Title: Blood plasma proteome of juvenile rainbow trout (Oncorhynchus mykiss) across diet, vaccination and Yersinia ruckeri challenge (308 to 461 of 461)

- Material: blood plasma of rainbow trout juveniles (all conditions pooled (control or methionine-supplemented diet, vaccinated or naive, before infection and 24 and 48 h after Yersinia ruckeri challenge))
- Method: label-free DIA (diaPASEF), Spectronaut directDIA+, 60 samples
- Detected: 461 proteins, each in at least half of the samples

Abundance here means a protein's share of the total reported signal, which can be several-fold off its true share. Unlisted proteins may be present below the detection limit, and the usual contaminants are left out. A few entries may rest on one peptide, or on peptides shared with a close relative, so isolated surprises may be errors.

GSONMT00061493001 (Sushi domain-containing protein): 180 ppm; GSONMT00031818001 (Ig-like domain-containing protein): 180 ppm, seen in 59 of 60; A0A060WZ23 (Ubiquitin-ribosomal protein eS31 fusion protein): 170 ppm; GSONMT00056891001 (Sushi domain-containing protein): 170 ppm; GSONMT00066494001 (Plexin cytoplasmic RasGAP domain-containing protein): 170 ppm, seen in 53 of 60; GSONMT00050263001 (Coagulation factor VII): 170 ppm, seen in 57 of 60; GSONMT00050693001 (creatine kinase): 170 ppm, seen in 57 of 60; GSONMT00082635001 (Peptidase M14 carboxypeptidase A domain-containing protein): 170 ppm, seen in 58 of 60; GSONMT00013612001 (IGFBP N-terminal domain-containing protein): 170 ppm, seen in 53 of 60; GSONMT00078398001 (LTD domain-containing protein): 160 ppm, seen in 56 of 60; GSONMT00003275001 (Tissue factor): 160 ppm, seen in 57 of 60; GSONMT00016130001 (phosphopyruvate hydratase): 160 ppm, seen in 56 of 60; GSONMT00040013001 (Ig-like domain-containing protein): 160 ppm; LOC110529039 (Phospholipid transfer protein): 160 ppm; GSONMT00042568001 (SMB domain-containing protein): 160 ppm, seen in 58 of 60; GSONMT00020040001 (Peptidase S1 domain-containing protein): 160 ppm; GSONMT00046561001 (Beta-enolase): 160 ppm, seen in 59 of 60; GSONMT00007093001 (Transglutaminase C-terminal domain-containing protein): 160 ppm, seen in 58 of 60; GSONMT00010279001 (Xaa-Pro dipeptidase): 160 ppm, seen in 58 of 60; GSONMT00014426001 (Myb-like domain-containing protein): 160 ppm; LOC110490189 (L-lactate dehydrogenase): 160 ppm; GSONMT00047656001 (Peptidase M20 dimerisation domain-containing protein): 150 ppm; GSONMT00038807001 (Transferrin receptor protein 1): 150 ppm.
GSONMT00064123001 (Metalloendopeptidase): 150 ppm, seen in 59 of 60; GSONMT00047884001 (Anaphylatoxin-like domain-containing protein): 150 ppm, seen in 56 of 60; GSONMT00033285001 (MHD domain-containing protein): 150 ppm; GSONMT00043517001 (Ig-like domain-containing protein): 140 ppm, seen in 58 of 60; GSONMT00013316001 (Gelsolin-like domain-containing protein): 140 ppm, seen in 59 of 60; A0A060WHH0 (IF rod domain-containing protein): 140 ppm; GSONMT00043152001 (Parvalbumin): 140 ppm; GSONMT00035051001 (Ig-like domain-containing protein): 130 ppm, seen in 59 of 60; A0A060WDP8 (Elongation factor 1-alpha): 130 ppm; A0A060WRC9 (Glyceraldehyde-3-phosphate dehydrogenase): 130 ppm; GSONMT00077369001 (Lysozyme g): 130 ppm, seen in 56 of 60; GSONMT00047883001 (NTR domain-containing protein): 130 ppm; A0A060VUA9 (Triosephosphate isomerase): 130 ppm; GSONMT00072395001 (Ig-like domain-containing protein): 130 ppm, seen in 52 of 60; GSONMT00051942001 (Uncharacterized protein): 130 ppm; LOC118936967 (Protein S100): 120 ppm, seen in 53 of 60; GSONMT00050850001 (Coagulation factor IX): 120 ppm, seen in 55 of 60; GSONMT00048073001 (transketolase): 120 ppm, seen in 58 of 60; GSONMT00070223001 (Collagen alpha-3(VI) chain): 120 ppm, seen in 54 of 60; epd (Ependymin): 120 ppm, seen in 55 of 60; GSONMT00052748001 (Serpin domain-containing protein): 120 ppm, seen in 59 of 60; GSONMT00063099001 (Ig-like domain-containing protein): 120 ppm, seen in 59 of 60; GSONMT00017796001 (Ig-like domain-containing protein): 120 ppm, seen in 58 of 60.
GSONMT00047892001 (Periostin): 120 ppm; rcn3 (Reticulocalbin 3, EF-hand calcium binding domain): 120 ppm, seen in 56 of 60; GSONMT00073683001 (Carbonic anhydrase): 120 ppm, seen in 53 of 60; GSONMT00027468001 (Malate dehydrogenase, cytoplasmic): 120 ppm, seen in 58 of 60; A0A060WDA4 (Actin related protein 3): 120 ppm, seen in 59 of 60; GSONMT00055469001 (Ig-like domain-containing protein): 110 ppm, seen in 52 of 60; GSONMT00050265001 (Peptidase S1 domain-containing protein): 110 ppm, seen in 56 of 60; GSONMT00038288001 (Fibulin-1): 110 ppm, seen in 59 of 60; GSONMT00015701001 (Fructose-1,6-bisphosphatase 1): 110 ppm, seen in 57 of 60; cpb2 (Carboxypeptidase B2 (plasma)): 110 ppm, seen in 59 of 60; A0A060VPB0 (Protein S100): 110 ppm; GSONMT00000125001 (VWFA domain-containing protein): 110 ppm, seen in 54 of 60; GSONMT00024581001 (Tubulin beta chain): 100 ppm; GSONMT00019015001 (Peptidase S1 domain-containing protein): 100 ppm, seen in 53 of 60; GSONMT00063154001 (Cathepsin S): 100 ppm, seen in 58 of 60; GSONMT00037099001 (Fibrinogen C-terminal domain-containing protein): 100 ppm, seen in 56 of 60; GSONMT00049512001 (Ig-like domain-containing protein): 97 ppm, seen in 56 of 60; RBP (Retinol binding protein 4, plasma): 96 ppm, seen in 57 of 60; GSONMT00049136001 (Secreted phosphoprotein 24): 94 ppm; GSONMT00045718001 (Inter-alpha-trypsin inhibitor heavy chain H3): 93 ppm; GSONMT00052436001 (Ig-like domain-containing protein): 92 ppm, seen in 54 of 60; GSONMT00009005001 (Uncharacterized protein): 92 ppm, seen in 59 of 60; LOC110493653 (Protein disulfide-isomerase): 90 ppm.
GSONMT00037945001 (C1q domain-containing protein): 88 ppm, seen in 54 of 60; LOC110529807 (Profilin): 88 ppm, seen in 51 of 60; GSONMT00008321001 (EMI domain-containing protein): 87 ppm, seen in 56 of 60; GSONMT00032415001 (Ribonuclease A-domain domain-containing protein): 87 ppm, seen in 55 of 60; GSONMT00047658001 (Peptidase M20 dimerisation domain-containing protein): 86 ppm; zgc:162608 (Zgc:162608): 85 ppm, seen in 51 of 60; GSONMT00042335001 (Ig-like domain-containing protein): 85 ppm, seen in 40 of 60; LOC110491790 (Fructose-bisphosphate aldolase): 84 ppm; GSONMT00008049001 (Uncharacterized protein): 83 ppm, seen in 53 of 60; GSONMT00011732001 (Transglutaminase-like domain-containing protein): 81 ppm, seen in 57 of 60; GSONMT00023338001 (Sushi domain-containing protein 2): 81 ppm, seen in 52 of 60; GSONMT00069078001 (Clusterin): 81 ppm, seen in 56 of 60; GSONMT00079168001 (Carbonic anhydrase): 80 ppm, seen in 53 of 60; GSONMT00050917001 (Ig-like domain-containing protein): 79 ppm; GSONMT00052544001 (Zona pellucida sperm-binding protein 3): 78 ppm; GSONMT00012967001 (Carboxylic ester hydrolase): 78 ppm; GSONMT00064895001 (Beta-microseminoprotein): 76 ppm, seen in 54 of 60; GSONMT00027174001 (Ig-like domain-containing protein): 75 ppm, seen in 54 of 60; GSONMT00057355001 (FZ domain-containing protein): 74 ppm, seen in 58 of 60; A0A060XNB3 (Uncharacterized protein): 74 ppm, seen in 53 of 60; GSONMT00023343001 (Fibronectin type-III domain-containing protein): 73 ppm, seen in 58 of 60; rack1 (Small ribosomal subunit protein RACK1): 71 ppm, seen in 55 of 60; GSONMT00040843001 (Peptidase S1 domain-containing protein): 71 ppm.
GSONMT00017061001 (Uncharacterized protein): 70 ppm, seen in 54 of 60; GSONMT00065176001 (Multiple inositol polyphosphate phosphatase 1): 68 ppm, seen in 57 of 60; LOC110496332 (Cytosolic non-specific dipeptidase): 67 ppm, seen in 55 of 60; GSONMT00024952001 (Ig-like domain-containing protein): 66 ppm, seen in 45 of 60; GSONMT00073003001 (Peptidase M12A domain-containing protein): 66 ppm, seen in 38 of 60; A0A060XDX9 (Thrombospondin-like N-terminal domain-containing protein): 65 ppm, seen in 52 of 60; GSONMT00074882001 (Delta-like protein): 64 ppm, seen in 53 of 60; GSONMT00049722001 (Serpin domain-containing protein): 64 ppm, seen in 52 of 60; GSONMT00073290001 (EGF-like domain-containing protein): 63 ppm, seen in 55 of 60; GSONMT00006729001 (Bleomycin hydrolase): 63 ppm, seen in 54 of 60; A0A060VW86 (Tubulin alpha chain): 62 ppm; GSONMT00028970001 (Fumarylacetoacetase): 60 ppm; GSONMT00066261001 (Phosphatidylcholine-sterol acyltransferase): 60 ppm, seen in 55 of 60; GSONMT00049069001 (PTX3-like N-terminal domain-containing protein): 59 ppm, seen in 55 of 60; GSONMT00019922001 (Prostaglandin D2 synthase a): 58 ppm, seen in 55 of 60; GSONMT00027337001 (Inter-alpha-trypsin inhibitor heavy chain C-terminal domain-containing protein): 57 ppm, seen in 50 of 60; actr2a (Actin related protein 2): 57 ppm; GSONMT00072787001 (Laminin G domain-containing protein): 55 ppm; A0A060XPC4 (Actin-related protein 2/3 complex subunit 4): 55 ppm, seen in 58 of 60; GSONMT00035681001 (Glucose-6-phosphate 1-dehydrogenase): 54 ppm, seen in 54 of 60; GSONMT00056501001 (Phosphoglycerate mutase): 54 ppm, seen in 51 of 60; GSONMT00044124001 (Fibrillar collagen NC1 domain-containing protein): 53 ppm, seen in 50 of 60; GSONMT00003751001 (Zona pellucida sperm-binding protein 4): 52 ppm, seen in 54 of 60.
GSONMT00000124001 (VWFC domain-containing protein): 52 ppm, seen in 58 of 60; GSONMT00012655001 (CD44 antigen): 52 ppm, seen in 51 of 60; A0A060YDT1 (Peroxiredoxin-2): 51 ppm, seen in 48 of 60; GSONMT00040012001 (Ig-like domain-containing protein): 50 ppm, seen in 47 of 60; GSONMT00064682001 (LRRNT domain-containing protein): 50 ppm, seen in 54 of 60; A0A060Y387 (Peptidyl-cysteine S-nitrosylase GAPDH): 50 ppm, seen in 56 of 60; GSONMT00002759001 (EGF-like domain-containing protein): 50 ppm, seen in 56 of 60; GSONMT00046264001 (ZP domain-containing protein): 49 ppm, seen in 54 of 60; A0A060XB41 (Glyceraldehyde-3-phosphate dehydrogenase): 47 ppm, seen in 56 of 60; GSONMT00038301001 (Thrombospondin-like N-terminal domain-containing protein): 45 ppm, seen in 53 of 60; GSONMT00079506001 (Cystatin LXN-type domain-containing protein): 45 ppm, seen in 55 of 60; A0A060WYW3 (Fibrillar collagen NC1 domain-containing protein): 44 ppm, seen in 50 of 60; GSONMT00036705001 (SRCR domain-containing protein): 44 ppm, seen in 53 of 60; GSONMT00034316001 (pancreatic elastase II): 44 ppm, seen in 49 of 60; GSONMT00057817001 (SRCR domain-containing protein): 43 ppm, seen in 48 of 60; GSONMT00070211001 (TGF-beta family profile domain-containing protein): 42 ppm, seen in 52 of 60; A0A060Y572 (Glucose-6-phosphate isomerase): 42 ppm, seen in 51 of 60; A0A060W2W6 (GTP-binding nuclear protein Ran): 41 ppm, seen in 59 of 60; GSONMT00064185001 (Peptidase M14 carboxypeptidase A domain-containing protein): 41 ppm, seen in 50 of 60; GSONMT00040729001 (MD-2-related lipid-recognition domain-containing protein): 41 ppm, seen in 53 of 60; LOC110489215 (SPARC): 37 ppm, seen in 52 of 60; A0A060W8R2 (ADF-H domain-containing protein): 36 ppm, seen in 48 of 60; GSONMT00042073001 (Follistatin-related protein 1): 36 ppm, seen in 53 of 60.
GSONMT00053102001 (Fibrinogen C-terminal domain-containing protein): 35 ppm, seen in 55 of 60; GSONMT00050051001 (Cathepsin L): 34 ppm, seen in 53 of 60; GSONMT00043749001 (Peptidase C1A papain C-terminal domain-containing protein): 31 ppm, seen in 53 of 60; GSONMT00010760001 (Granulins domain-containing protein): 30 ppm, seen in 50 of 60; GSONMT00003567001 (TSP C-terminal domain-containing protein): 30 ppm, seen in 47 of 60; GSONMT00000388001 (hydroxymethylbilane synthase): 29 ppm, seen in 55 of 60; A0A060Z045 (Transforming growth factor-beta-induced protein ig-h3): 29 ppm, seen in 53 of 60; A0A060WT48 (Fibrillar collagen NC1 domain-containing protein): 28 ppm, seen in 36 of 60; A0A060VZR8 (Malate dehydrogenase): 28 ppm, seen in 53 of 60; GSONMT00043621001 (Parvalbumin): 26 ppm, seen in 50 of 60; GSONMT00005442001 (Uncharacterized protein): 26 ppm, seen in 43 of 60; GSONMT00049489001 (Tr-type G domain-containing protein): 21 ppm, seen in 53 of 60; GSONMT00014156001 (Metalloendopeptidase): 18 ppm, seen in 51 of 60; A0A060YZZ2 (IGFBP N-terminal domain-containing protein): 16 ppm, seen in 47 of 60; LOC110503652 (Peptidase S1 domain-containing protein): 14 ppm, seen in 49 of 60; GSONMT00043099001 (Fucolectin tachylectin-4 pentraxin-1 domain-containing protein): 11 ppm, seen in 44 of 60.